**PP_0087, DUF1161 domain-containing protein in Pseudomonas putida**

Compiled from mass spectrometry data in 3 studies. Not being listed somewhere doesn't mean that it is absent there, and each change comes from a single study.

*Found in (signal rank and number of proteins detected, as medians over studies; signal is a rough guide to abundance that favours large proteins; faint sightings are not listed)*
- cultured cells: rank 990 of 2600 (3 studies, 690 to 1600)

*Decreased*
- Pseudomonas putida KT2440 cells; 0.5 uM PQQ vs DMSO, start-phase culture: 2× (n=4)
- Pseudomonas putida KT2440 cells; 50 uM PQQ vs DMSO, start-phase culture: 3.6× (n=4)